# CROCC2, Ciliary rootlet coiled-coil protein 2 in Homo sapiens

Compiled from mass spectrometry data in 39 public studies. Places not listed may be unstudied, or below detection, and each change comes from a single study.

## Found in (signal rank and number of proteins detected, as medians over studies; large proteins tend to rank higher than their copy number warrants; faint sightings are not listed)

nasal epithelium ALI culture (Homo sapiens with Severe acute respiratory syndrome coronavirus 2): no. 79 of 4300 (1 study)
nasal epithelium ALI culture: no. 80 of 4300 (1 study)
small airway: no. 66 of 2600 (1 study)
air-liquid interface bronchial epithelial cultures (Homo sapiens with Rhinovirus C): no. 190 of 1900 (1 study)
bronchoalveolar lavage fluid: no. 630 of 4600 (1 study)
tumor: no. 1000 of 6200 (1 study)
thyroid: no. 580 of 1900 (1 study)
honeycomb cyst airway: no. 820 of 3500 (1 study)
lung airway cells: no. 570 of 1500 (1 study)
SEM cells: no. 1500 of 8100 (1 study)
bronchial epithelial cells: no. 1000 of 3700 (1 study)
skin-derived mast cells: no. 1100 of 4100 (1 study)
astrocytes: no. 1600 of 5600 (1 study)
heart left ventricle: no. 1500 of 4000 (2 studies, 250 to 2700)
MO3.13 cells: no. 1100 of 2000 (1 study)
astrocytes (Homo sapiens with Human immunodeficiency virus 1 with Severe acute respiratory syndrome coronavirus 2): no. 1800 of 5600 (1 study)
astrocytes (Homo sapiens with Severe acute respiratory syndrome coronavirus 2): no. 1800 of 5600 (1 study)
nasal mucosa: no. 1800 of 4000 (1 study)
decidua: no. 1300 of 1900 (1 study)
frontal cortex: no. 2200 of 5300 (2 studies, 1900 to 2500)
temporal lobe: no. 1900 of 3800 (1 study)
occipital cortex: no. 2100 of 3800 (1 study)
OECM-1 cells: no. 3000 of 6700 (1 study)
low-grade serous ovarian carcinoma cell lines: no. 2700 of 5500 (1 study)
myoblasts: no. 2300 of 3400 (1 study)
SH-SY5Y cells: no. 4000 of 9400 (3 studies, 360 to 6400)
CD4+CCR6- T cells: no. 3100 of 5000 (1 study)
choroid plexus organoids: no. 3500 of 6300 (1 study)
NCI-H292 cells: no. 3500 of 6000 (1 study)
liver spheroids: no. 3700 of 5900 (1 study)
22Rv1 cells: no. 4400 of 7300 (1 study)
U1 cells (Homo sapiens with Human immunodeficiency virus 1): no. 4500 of 6400 (1 study)
SNU-C5 cells (Homo sapiens with Escherichia coli): no. 5800 of 9100 (1 study)
SNU-C5 cells: no. 5500 of 8000 (1 study)

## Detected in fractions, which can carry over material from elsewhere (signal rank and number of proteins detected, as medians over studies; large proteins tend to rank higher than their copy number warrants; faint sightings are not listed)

MDA-MB-231 cells, nucleus: no. 490 of 4600 (1 study)

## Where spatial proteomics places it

cytosol: NCI-H2009 cells

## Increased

ATP6V1E1 knockdown vs non-targeting control [lysosomes isolated by Lyso-IP from human K562 CRISPRi cells (total lysosomal extract)]: 2× (n=3)
idiopathic pulmonary fibrosis vs non-ILD control [insoluble ECM fraction of human lung tissue]: 3.7× (n=5)

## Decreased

STIL vs FOXJ1-negative epithelium [laser-microdissected epithelial cells from human fallopian tube lesions and high-grade serous carcinoma]: 9× (n=8)
p53 signature vs FOXJ1-negative epithelium [laser-microdissected epithelial cells from human fallopian tube lesions and high-grade serous carcinoma]: 6.2× (n=5)
invasive carcinoma vs FOXJ1-negative epithelium [laser-microdissected epithelial cells from human fallopian tube lesions and high-grade serous carcinoma]: 4.3× (n=6)
MG132 (from 2 h after infection) vs no MG132, in vaccinia virus infection at 12 h [human HFFF-TERT fibroblasts]: 1.3× (n=3)
large cell carcinoma vs adenocarcinoma [early-stage non-small cell lung cancer tumours]: 1.6× (n=22)

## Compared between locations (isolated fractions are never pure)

FOXJ1-positive vs FOXJ1-negative epithelium [laser-microdissected epithelial cells from human fallopian tube lesions and high-grade serous carcinoma]: 4.3× higher (n=25)

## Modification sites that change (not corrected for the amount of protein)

T886 and/or S888 and/or T890 phosphorylation (H7BZ55): USP7 inhibitor (2 h) vs untreated [human retinal pigment epithelial cells]: 1.4× lower (n=3)
T886 and/or S888 and/or T890 phosphorylation (H7BZ55): USP7 inhibitor (4 h) vs untreated [human retinal pigment epithelial cells]: 1.7× lower (n=2)
T886 and/or S888 and/or T890 phosphorylation (H7BZ55): okadaic acid vs untreated [human retinal pigment epithelial cells]: 1.7× lower (n=3)